Neurospora crassa Elongation factor 1-gamma (NCU03826)

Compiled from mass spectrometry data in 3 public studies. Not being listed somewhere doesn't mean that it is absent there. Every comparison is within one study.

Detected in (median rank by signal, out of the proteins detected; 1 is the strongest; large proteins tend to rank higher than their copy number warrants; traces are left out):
- cultured cells; rank 43 of 3200 (2 studies, 18 to 68)
- conidia; rank 90 of 3600 (1 study)
- mycelium; rank 92 of 3600 (1 study)